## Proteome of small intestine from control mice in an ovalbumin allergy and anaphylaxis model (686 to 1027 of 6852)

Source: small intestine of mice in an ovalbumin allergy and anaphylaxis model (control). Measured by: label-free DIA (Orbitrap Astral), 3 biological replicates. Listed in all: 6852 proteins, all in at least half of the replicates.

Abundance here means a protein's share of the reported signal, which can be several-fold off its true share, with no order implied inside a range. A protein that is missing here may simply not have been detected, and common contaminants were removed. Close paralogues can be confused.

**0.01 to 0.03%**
ATP-binding cassette sub-family B member 6 (Abcb6) [Q9DC29]; 3-ketoacyl-CoA thiolase, mitochondrial (Acaa2) [Q8BWT1]; Long-chain specific acyl-CoA dehydrogenase, mitochondrial (Acadl) [P51174]; Short-chain specific acyl-CoA dehydrogenase, mitochondrial (Acads) [Q07417]; Angiotensin-converting enzyme 2 (Ace2) [Q8R0I0]; Cytoplasmic aconitate hydratase (Aco1) [P28271]; Acyl-coenzyme A thioesterase 11 (Acot11) [Q8VHQ9]; Peroxisomal acyl-coenzyme A oxidase 1 (Acox1) [Q9R0H0]; Beta-centractin (Actr1b) [Q8R5C5]; Alkyldihydroxyacetonephosphate synthase, peroxisomal (Agps) [Q8C0I1]; Cytosolic carboxypeptidase 1 (Agtpbp1) [Q641K1]; Apoptosis-inducing factor 1, mitochondrial (Aifm1) [Q9Z0X1]; Aminoacyl tRNA synthase complex-interacting multifunctional protein 1 (Aimp1) [P31230]; GTP:AMP phosphotransferase AK3, mitochondrial (Ak3) [Q9WTP7].
Aldehyde dehydrogenase family 16 member A1 (Aldh16a1) [Q571I9]; Aldehyde dehydrogenase family 3 member A2 (Aldh3a2) [P47740]; UDP-N-acetylglucosamine transferase subunit ALG13 (Alg13) [Q9D8C3]; THO complex subunit 4 (Alyref) [O08583]; Ankyrin repeat and LEM domain-containing protein 2 (Ankle2) [Q6P1H6]; Acidic leucine-rich nuclear phosphoprotein 32 family member B (Anp32b) [Q9EST5]; Annexin A7 (Anxa7) [Q07076]; AP-1 complex subunit mu-2 (Ap1m2) [Q9WVP1]; AP-2 complex subunit mu (Ap2m1) [P84091]; AP-3 complex subunit beta-2 (Ap3b2) [Q9JME5]; DNA repair nuclease/redox regulator APEX1 (Apex1) [P28352]; Apoptosis inhibitor 5 (Api5) [O35841]; Apolipoprotein B-100 (Apob) [E9Q414]; Actin-related protein 2/3 complex subunit 3 (Arpc3) [Q9JM76].
Neutral ceramidase (Asah2) [Q9JHE3]; Asparagine synthetase [glutamine-hydrolyzing] (Asns) [Q61024]; Copper transport protein ATOX1 (Atox1) [O08997]; Sodium/potassium-transporting ATPase subunit beta-3 (Atp1b3) [P97370]; ATP synthase F(0) complex subunit C2, mitochondrial (Atp5mc2) [P56383]; Beta-1,4 N-acetylgalactosaminyltransferase 2 (B4galnt2) [Q09199]; Barrier-to-autointegration factor (Banf1) [O54962]; Breast cancer anti-estrogen resistance protein 1 (Bcar1) [Q61140]; Biglycan (Bgn) [P28653]; Basigin (Bsg) [P18572]; Complement component 1 Q subcomponent-binding protein, mitochondrial (C1qbp) [O35658]; Calcyclin-binding protein (Cacybp) [Q9CXW3]; Cullin-associated NEDD8-dissociated protein 1 (Cand1) [Q6ZQ38]; Caspase-3 (Casp3) [P70677].
Caspase-6 (Casp6) [O08738]; Caspase-7 (Casp7) [P97864]; Protein Daple (Ccdc88c) [Q6VGS5]; T-complex protein 1 subunit gamma (Cct3) [P80318]; T-complex protein 1 subunit epsilon (Cct5) [P80316]; ADP-ribosyl cyclase/cyclic ADP-ribose hydrolase 1 (Cd38) [P56528]; H-2 class II histocompatibility antigen gamma chain (Cd74) [P04441]; Serine/threonine-protein kinase MRCK beta (Cdc42bpb) [Q7TT50]; Cadherin-related family member 2 (Cdhr2) [E9Q7P9]; Chymotrypsin-like elastase family member 1 (Cela1) [Q91X79]; Centromere protein V (Cenpv) [Q9CXS4]; Chromodomain-helicase-DNA-binding protein 2 (Chd2) [E9PZM4]; Creatine kinase M-type (Ckm) [P07310]; Calcium-activated chloride channel regulator 4A (Clca4a) [Q6Q473].
Claudin-7 (Cldn7) [Q9Z261]; Clathrin light chain B (Cltb) [Q6IRU5]; N-acylneuraminate cytidylyltransferase (Cmas) [Q99KK2]; Collagen alpha-1(XII) chain (Col12a1) [Q60847]; Collagen alpha-1(I) chain (Col1a1) [P11087]; Catechol O-methyltransferase (Comt) [O88587]; Coatomer subunit beta (Copb1) [Q9JIF7]; Coatomer subunit beta' (Copb2) [O55029]; Coatomer subunit epsilon (Cope) [O89079]; Coatomer subunit zeta-1 (Copz1) [P61924]; Coronin-1A (Coro1a) [O89053]; Coronin-2A (Coro2a) [Q8C0P5]; Cytochrome c oxidase subunit 7C, mitochondrial (Cox7c) [P17665]; Copine-3 (Cpne3) [Q8BT60].
Carnitine O-palmitoyltransferase 2, mitochondrial (Cpt2) [P52825]; Complement component receptor 1-like protein (Cr1l) [Q64735]; Lambda-crystallin homolog (Cryl1) [Q99KP3]; Cystatin-C (Cst3) [P21460]; Catenin delta-1 (Ctnnd1) [P30999]; Cathepsin Z (Ctsz) [Q9WUU7]; Src substrate cortactin (Cttn) [Q60598]; Cytochrome P450 20A1 (Cyp20a1) [Q8BKE6]; Drebrin-like protein (Dbnl) [Q62418]; Lipoamide acyltransferase component of branched-chain alpha-keto acid dehydrogenase complex, mitochondrial (Dbt) [P53395]; DDB1- and CUL4-associated factor 8 (Dcaf8) [Q8N7N5]; Dynactin subunit 1 (Dctn1) [O08788]; ATP-dependent RNA helicase DDX1 (Ddx1) [Q91VR5]; Spliceosome RNA helicase Ddx39b (Ddx39b) [Q9Z1N5].
Probable ATP-dependent RNA helicase DDX6 (Ddx6) [P54823]; Deoxyribose-phosphate aldolase (Dera) [Q91YP3]; Dehydrogenase/reductase SDR family member 11 (Dhrs11) [Q3U0B3]; Dehydrogenase/reductase SDR family member 4 (Dhrs4) [Q99LB2]; ATP-dependent RNA helicase A (Dhx9) [O70133]; Death-inducer obliterator 1 (Dido1) [Q8C9B9]; DnaJ homolog subfamily A member 2 (Dnaja2) [Q9QYJ0]; DnaJ homolog subfamily B member 11 (Dnajb11) [Q99KV1]; Dipeptidyl peptidase 3 (Dpp3) [Q99KK7]; Dipeptidyl peptidase 4 (Dpp4) [P28843]; Desmocollin-2 (Dsc2) [P55292]; Desmoplakin (Dsp) [E9Q557]; Dynein light chain 1, cytoplasmic (Dynll1) [P63168]; Dynein light chain 2, cytoplasmic (Dynll2) [Q9D0M5].
3-beta-hydroxysteroid-Delta(8),Delta(7)-isomerase (Ebp) [P70245]; Enoyl-CoA hydratase, mitochondrial (Echs1) [Q8BH95]; Elongation factor 1-beta (Eef1b) [O70251]; EF-hand domain-containing protein D2 (Efhd2) [Q9D8Y0]; 116 kDa U5 small nuclear ribonucleoprotein component (Eftud2) [O08810]; EH domain-containing protein 2 (Ehd2) [Q8BH64]; Eukaryotic translation initiation factor 2 subunit 3, X-linked (Eif2s3x) [Q9Z0N1]; Eukaryotic translation initiation factor 3 subunit A (Eif3a) [P23116]; Eukaryotic translation initiation factor 3 subunit B (Eif3b) [Q8JZQ9]; Eukaryotic translation initiation factor 3 subunit E (Eif3e) [P60229]; Eukaryotic translation initiation factor 4H (Eif4h) [Q9WUK2]; Band 4.1-like protein 2 (Epb41l2) [O70318]; Bifunctional epoxide hydrolase 2 (Ephx2) [P34914]; Bifunctional glutamate/proline--tRNA ligase (Eprs1) [Q8CGC7].
Erlin-2 (Erlin2) [Q8BFZ9]; Endoplasmic reticulum resident protein 29 (Erp29) [P57759]; Glycosaminoglycan xylosylkinase (Fam20b) [Q8VCS3]; Fibulin-5 (Fbln5) [Q9WVH9]; Fibrinogen beta chain (Fgb) [Q8K0E8]; Peptidyl-prolyl cis-trans isomerase FKBP2 (Fkbp2) [P45878]; Peptidyl-prolyl cis-trans isomerase FKBP4 (Fkbp4) [P30416]; Glucose-6-phosphate 1-dehydrogenase X (G6pdx) [Q00612]; Vitamin D-binding protein (Gc) [P21614]; Rab GDP dissociation inhibitor alpha (Gdi1) [P50396]; PDZ domain-containing protein GIPC2 (Gipc2) [Q9Z2H7]; Glycerol kinase (Gk) [Q64516]; Glyoxalase domain-containing protein 4 (Glod4) [Q9CPV4]; Glyoxalase domain-containing protein 5 (Glod5) [Q9D8I3].
Glutaredoxin-3 (Glrx3) [Q9CQM9]; Mannose-1-phosphate guanylyltransferase catalytic subunit beta (Gmppb) [Q8BTZ7]; Guanine nucleotide-binding protein G(i) subunit alpha-3 (Gnai3) [Q9DC51]; Guanine nucleotide-binding protein G(I)/G(S)/G(T) subunit beta-2 (Gnb2) [P62880]; Glycerol-3-phosphate dehydrogenase, mitochondrial (Gpd2) [Q64521]; Alanine aminotransferase 1 (Gpt) [Q8QZR5]; Glutathione peroxidase 1 (Gpx1) [P11352]; Glutathione peroxidase 2 (Gpx2) [Q9JHC0]; Progranulin (Grn) [P28798]; Gasdermin-D (Gsdmd) [Q9D8T2]; Glutathione S-transferase kappa 1 (Gstk1) [Q9DCM2]; Glutathione S-transferase Mu 3 (Gstm3) [P19639]; Granzyme A (Gzma) [P11032]; Histone H1.1 (H1-1) [P43275].
H-2 class I histocompatibility antigen, K-B alpha chain (H2-K1) [P01901]; Hepatoma-derived growth factor (Hdgf) [P51859]; Vigilin (Hdlbp) [Q8VDJ3]; Beta-hexosaminidase subunit beta (Hexb) [P20060]; Hexokinase HKDC1 (Hkdc1) [Q91W97]; Heterogeneous nuclear ribonucleoproteins C1/C2 (Hnrnpc) [Q9Z204]; Heterogeneous nuclear ribonucleoprotein M (Hnrnpm) [Q9D0E1]; Estradiol 17-beta-dehydrogenase 11 (Hsd17b11) [Q9EQ06]; Very-long-chain 3-oxoacyl-CoA reductase (Hsd17b12) [O70503]; Heat shock 70 kDa protein 1B (Hspa1b) [P17879]; Heat shock 70 kDa protein 4L (Hspa4l) [P48722]; Heat shock protein beta-1 (Hspb1) [P14602]; Basement membrane-specific heparan sulfate proteoglycan core protein (Hspg2) [Q05793]; Isoamyl acetate-hydrolyzing esterase 1 homolog (Iah1) [Q9DB29].
Isoleucine--tRNA ligase, cytoplasmic (Iars1) [Q8BU30]; Isoleucine--tRNA ligase, mitochondrial (Iars2) [Q8BIJ6]; Insulin-degrading enzyme (Ide) [Q9JHR7]; Isocitrate dehydrogenase [NAD] subunit alpha, mitochondrial (Idh3a) [Q9D6R2]; Isocitrate dehydrogenase [NAD] subunit gamma 1, mitochondrial (Idh3g) [P70404]; Gamma-interferon-inducible lysosomal thiol reductase (Ifi30) [Q9ESY9]; MICOS complex subunit Mic60 (Immt) [Q8CAQ8]; Inositol monophosphatase 1 (Impa1) [O55023]; Ras GTPase-activating-like protein IQGAP1 (Iqgap1) [Q9JKF1]; Inositol 1,4,5-triphosphate receptor associated 1 (Irag1) [Q9WUX5]; Integrin alpha-6 (Itga6) [Q61739]; Junction plakoglobin (Jup) [Q02257]; Lysine--tRNA ligase (Kars1) [Q99MN1]; Keratin, type II cytoskeletal 7 (Krt7) [Q9DCV7].
Lysosome-associated membrane glycoprotein 1 (Lamp1) [P11438]; Lysosome-associated membrane glycoprotein 2 (Lamp2) [P17047]; LIM and SH3 domain protein 1 (Lasp1) [Q61792]; L-lactate dehydrogenase B chain (Ldhb) [P16125]; Mitochondrial proton/calcium exchanger protein (Letm1) [Q9Z2I0]; Galectin-9 (Lgals9) [O08573]; Vesicular integral-membrane protein VIP36 (Lman2) [Q9DBH5]; Leiomodin-1 (Lmod1) [Q8BVA4]; Lysophospholipid acyltransferase 5 (Lpcat3) [Q91V01]; Leucine-rich repeat-containing protein 47 (Lrrc47) [Q505F5]; Acyl-protein thioesterase 1 (Lypla1) [P97823]; Core histone macro-H2A.1 (Macroh2a1) [Q9QZQ8]; Protein mago nashi homolog 2 (Magohb) [Q9CQL1]; Mannosyl-oligosaccharide 1,2-alpha-mannosidase IA (Man1a1) [P45700].
Mitogen-activated protein kinase 3 (Mapk3) [Q63844]; Calcium uniporter protein, mitochondrial (Mcu) [Q3UMR5]; Methionine aminopeptidase 2 (Metap2) [O08663]; [F-actin]-monooxygenase MICAL1 (Mical1) [Q8VDP3]; Malectin (Mlec) [Q6ZQI3]; MOB-like protein phocein (Mob4) [Q6PEB6]; 2-acylglycerol O-acyltransferase 2 (Mogat2) [Q80W94]; Mannosyl-oligosaccharide glucosidase (Mogs) [Q80UM7]; Mannose-P-dolichol utilization defect 1 protein (Mpdu1) [Q9R0Q9]; Mannose-6-phosphate isomerase (Mpi) [Q924M7]; 55 kDa erythrocyte membrane protein (Mpp1) [P70290]; Large ribosomal subunit protein bL12m (Mrpl12) [Q9DB15]; Large ribosomal subunit protein mL53 (Mrpl53) [Q9D1H8]; Moesin (Msn) [P26041].
Macrophage scavenger receptor types I and II (Msr1) [P30204]; C-1-tetrahydrofolate synthase, cytoplasmic (Mthfd1) [Q922D8]; Myosin-14 (Myh14) [Q6URW6]; Myosin light chain 3 (Myl3) [P09542]; Unconventional myosin-Id (Myo1d) [Q5SYD0]; Unconventional myosin-VI (Myo6) [Q64331]; Aminopeptidase NAALADL1 (Naaladl1) [Q7M758]; NADH dehydrogenase [ubiquinone] 1 alpha subcomplex subunit 10, mitochondrial (Ndufa10) [Q99LC3]; NADH dehydrogenase [ubiquinone] 1 alpha subcomplex subunit 2 (Ndufa2) [Q9CQ75]; NADH dehydrogenase [ubiquinone] 1 alpha subcomplex subunit 5 (Ndufa5) [Q9CPP6]; NADH dehydrogenase [ubiquinone] 1 beta subcomplex subunit 10 (Ndufb10) [Q9DCS9]; NADH dehydrogenase [ubiquinone] 1 beta subcomplex subunit 4 (Ndufb4) [Q9CQC7]; NADH dehydrogenase [ubiquinone] 1 beta subcomplex subunit 7 (Ndufb7) [Q9CR61]; NADH dehydrogenase [ubiquinone] 1 beta subcomplex subunit 8, mitochondrial (Ndufb8) [Q9D6J5].
NADH dehydrogenase [ubiquinone] iron-sulfur protein 8, mitochondrial (Ndufs8) [Q8K3J1]; BOS complex subunit NOMO1 (Nomo1) [Q6GQT9]; NPC intracellular cholesterol transporter 2 (Npc2) [Q9Z0J0]; Puromycin-sensitive aminopeptidase (Npepps) [Q11011]; Sterol-4-alpha-carboxylate 3-dehydrogenase, decarboxylating (Nsdhl) [Q9R1J0]; Nuclear pore complex protein Nup160 (Nup160) [Q9Z0W3]; Obg-like ATPase 1 (Ola1) [Q9CZ30]; Oxysterol-binding protein-related protein 3 (Osbpl3) [Q9DBS9]; Oligosaccharyltransferase complex subunit OSTC (Ostc) [Q78XF5]; Osteoclast-stimulating factor 1 (Ostf1) [Q62422]; Succinyl-CoA:3-ketoacid coenzyme A transferase 1, mitochondrial (Oxct1) [Q9D0K2]; Ig lambda-1 chain C region (P01843); Platelet-activating factor acetylhydrolase IB subunit beta (Pafah1b1) [P63005]; Palladin (Palld) [Q9ET54].
Paralemmin-1 (Palm) [Q9Z0P4]; Bifunctional 3'-phosphoadenosine 5'-phosphosulfate synthase 1 (Papss1) [Q60967]; Bifunctional 3'-phosphoadenosine 5'-phosphosulfate synthase 2 (Papss2) [O88428]; Poly(rC)-binding protein 1 (Pcbp1) [P60335]; Poly(rC)-binding protein 2 (Pcbp2) [Q61990]; Choline-phosphate cytidylyltransferase A (Pcyt1a) [P49586]; Programmed cell death 6-interacting protein (Pdcd6ip) [Q9WU78]; Na(+)/H(+) exchange regulatory cofactor NHE-RF3 (Pdzk1) [Q9JIL4]; ATP-dependent 6-phosphofructokinase, platelet type (Pfkp) [Q9WUA3]; Phosphopentomutase (Pgm2) [Q7TSV4]; Phosphoacetylglucosamine mutase (Pgm3) [Q9CYR6]; Membrane-associated progesterone receptor component 2 (Pgrmc2) [Q80UU9]; Phosphatidylinositol transfer protein alpha isoform (Pitpna) [P53810]; Plastin-3 (Pls3) [Q99K51].
Phosphomannomutase 2 (Pmm2) [Q9Z2M7]; NADPH--cytochrome P450 reductase (Por) [P37040]; Protein phosphatase 1H (Ppm1h) [Q3UYC0]; Prolargin (Prelp) [Q9JK53]; Prolyl endopeptidase (Prep) [Q9QUR6]; Major prion protein (Prnp) [P04925]; Proteasome subunit alpha type-6 (Psma6) [Q9QUM9]; Proteasome subunit beta type-5 (Psmb5) [O55234]; Proteasome subunit beta type-6 (Psmb6) [Q60692]; Proteasome subunit beta type-9 (Psmb9) [P28076]; 26S proteasome regulatory subunit 7 (Psmc2) [P46471]; 26S proteasome regulatory subunit 6A (Psmc3) [O88685]; 26S proteasome regulatory subunit 8 (Psmc5) [P62196]; 26S proteasome non-ATPase regulatory subunit 11 (Psmd11) [Q8BG32].
26S proteasome non-ATPase regulatory subunit 14 (Psmd14) [O35593]; 26S proteasome non-ATPase regulatory subunit 7 (Psmd7) [P26516]; Polypyrimidine tract-binding protein 3 (Ptbp3) [Q8BHD7]; Pyrroline-5-carboxylate reductase 3 (Pycr3) [Q9DCC4]; Glutamine--tRNA ligase (Qars1) [Q8BML9]; Ras-related protein Rab-14 (Rab14) [Q91V41]; Ras-related protein Rab-6A (Rab6a) [P35279]; UV excision repair protein RAD23 homolog B (Rad23b) [P54728]; Ran-specific GTPase-activating protein (Ranbp1) [P34022]; RNA-binding protein 47 (Rbm47) [Q91WT8]; RNA binding motif protein, X-linked-like-1 (Rbmxl1) [Q91VM5]; Protein RCC2 (Rcc2) [Q8BK67]; Regenerating islet-derived protein 3-beta (Reg3b) [P35230]; Mitochondrial Rho GTPase 1 (Rhot1) [Q8BG51].
Reactive oxygen species modulator 1 (Romo1) [P60603]; Large ribosomal subunit protein eL19 (Rpl19) [P84099]; Large ribosomal subunit protein eL29 (Rpl29) [P47915]; Large ribosomal subunit protein eL39 (Rpl39) [P62892]; Ribosomal protein S6 kinase alpha-1 (Rps6ka1) [P18653]; Ras suppressor protein 1 (Rsu1) [Q01730]; Phosphatidylinositol-3-phosphatase SAC1 (Sacm1l) [Q9EP69]; Deoxynucleoside triphosphate triphosphohydrolase SAMHD1 (Samhd1) [Q60710]; Sorting and assembly machinery component 50 homolog (Samm50) [Q8BGH2]; Small COPII coat GTPase SAR1B (Sar1b) [Q9CQC9]; Signal peptidase complex catalytic subunit SEC11A (Sec11a) [Q9R0P6]; Signal peptidase complex catalytic subunit SEC11C (Sec11c) [Q9D8V7]; Protein transport protein Sec23A (Sec23a) [Q01405]; Protein transport protein Sec31A (Sec31a) [Q3UPL0].
Methanethiol oxidase (Selenbp1) [P17563]; Serine protease inhibitor A3K (Serpina3k) [P07759]; Splicing factor 3B subunit 6 (Sf3b6) [P59708]; Sideroflexin-3 (Sfxn3) [Q91V61]; Serine hydroxymethyltransferase, mitochondrial (Shmt2) [Q9CZN7]; Solute carrier family 12 member 2 (Slc12a2) [P55012]; Mitochondrial 2-oxoglutarate/malate carrier protein (Slc25a11) [Q9CR62]; Long-chain fatty acid transport protein 4 (Slc27a4) [Q91VE0]; Amino acid transporter heavy chain SLC3A1 (Slc3a1) [Q91WV7]; Sodium-dependent neutral amino acid transporter B(0)AT1 (Slc6a19) [Q9D687]; Pre-mRNA-splicing factor SLU7 (Slu7) [Q8BHJ9]; SWI/SNF-related matrix-associated actin-dependent regulator of chromatin subfamily E member 1 (Smarce1) [O54941]; Small nuclear ribonucleoprotein Sm D1 (Snrpd1) [P62315]; Small nuclear ribonucleoprotein Sm D3 (Snrpd3) [P62320].
NHP2-like protein 1 (Snu13) [Q9D0T1]; Signal peptidase complex subunit 2 (Spcs2) [Q9CYN2]; Signal peptidase complex subunit 3 (Spcs3) [Q6ZWQ7]; Sepiapterin reductase (Spr) [Q64105]; Spectrin alpha chain, non-erythrocytic 1 (Sptan1) [P16546]; Sulfide:quinone oxidoreductase, mitochondrial (Sqor) [Q9R112]; Sorcin (Sri) [Q6P069]; Serine/arginine-rich splicing factor 3 (Srsf3) [P84104]; Serine/arginine-rich splicing factor 7 (Srsf7) [Q8BL97]; Dolichyl-diphosphooligosaccharide--protein glycosyltransferase subunit STT3B (Stt3b) [Q3TDQ1]; Syntaxin-12 (Stx12) [Q9ER00]; Succinate--CoA ligase [GDP-forming] subunit beta, mitochondrial (Suclg2) [Q9Z2I8]; Sulfotransferase 1 family member D1 (Sult1d1) [Q3UZZ6]; Heterogeneous nuclear ribonucleoprotein Q (Syncrip) [Q7TMK9].
TAR DNA-binding protein 43 (Tardbp) [Q921F2]; Threonine--tRNA ligase 1, cytoplasmic (Tars1) [Q9D0R2]; TATA-box-binding protein (Tbp) [P29037]; Transforming growth factor-beta-induced protein ig-h3 (Tgfbi) [P82198]; Protein-glutamine gamma-glutamyltransferase 2 (Tgm2) [P21981]; Mitochondrial import inner membrane translocase subunit Tim13 (Timm13) [P62075]; Mitochondrial import inner membrane translocase subunit TIM50 (Timm50) [Q9D880]; Talin-1 (Tln1) [P26039]; Transmembrane emp24 domain-containing protein 2 (Tmed2) [Q9R0Q3]; Lamina-associated polypeptide 2, isoforms alpha/zeta (Tmpo) [Q61033]; Thymosin beta-10 (Tmsb10) [Q6ZWY8]; Mitochondrial import receptor subunit TOM40 homolog (Tomm40) [Q9QYA2]; DNA topoisomerase 1 (Top1) [Q04750]; Tropomyosin alpha-4 chain (Tpm4) [Q6IRU2].
TNF receptor-associated factor 4 (Traf4) [Q61382]; Heat shock protein 75 kDa, mitochondrial (Trap1) [Q9CQN1]; Transcription intermediary factor 1-beta (Trim28) [Q62318]; Trypsin-4 (Try4) [Q9R0T7]; Tubulin beta-2B chain (Tubb2b) [Q9CWF2]; Twinfilin-1 (Twf1) [Q91YR1]; Thioredoxin domain-containing protein 5 (Txndc5) [Q91W90]; Thioredoxin reductase 1, cytoplasmic (Txnrd1) [Q9JMH6]; Ubiquitin-conjugating enzyme E2 K (Ube2k) [P61087]; NEDD8-conjugating enzyme Ubc12 (Ube2m) [P61082]; E3 ubiquitin-protein ligase UBR4 (Ubr4) [A2AN08]; UDP-glucose 6-dehydrogenase (Ugdh) [O70475]; UDP-glucose:glycoprotein glucosyltransferase 1 (Uggt1) [Q6P5E4]; UTP--glucose-1-phosphate uridylyltransferase (Ugp2) [Q91ZJ5].
Non-selective voltage-gated ion channel VDAC3 (Vdac3) [Q60931]; Vacuolar protein sorting-associated protein 26A (Vps26a) [P40336]; Vacuolar protein sorting-associated protein 29 (Vps29) [Q9QZ88]; Vacuolar protein sorting-associated protein 35 (Vps35) [Q9EQH3]; Tryptophan--tRNA ligase, cytoplasmic (Wars1) [P32921]; Xin actin-binding repeat-containing protein 2 (Xirp2) [Q4U4S6].